## Macaca mulatta DKK3 – Dickkopf-related protein 3

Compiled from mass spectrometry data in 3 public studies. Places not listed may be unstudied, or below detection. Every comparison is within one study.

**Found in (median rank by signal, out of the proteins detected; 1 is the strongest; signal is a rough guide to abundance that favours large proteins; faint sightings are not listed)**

• cerebrospinal fluid  #21 of 750 (1 study)
• aqueous humor  #22 of 170 (1 study)
• hypothalamus  #2600 of 6100 (1 study)
• hippocampus  #3300 of 5800 (1 study)
• frontal pole  #3500 of 6000 (1 study)
• superior temporal gyrus  #3600 of 6000 (1 study)
• pituitary gland  #4100 of 7200 (1 study)

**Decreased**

• rejection ongoing vs surviving non-rejected graft, in aqueous humor of rhesus macaques with porcine corneal xenografts: 3.4-fold (n=5)
• graft rejection vs surviving non-rejected graft, in aqueous humor of rhesus macaques with porcine corneal xenografts: 9.3-fold (n=5)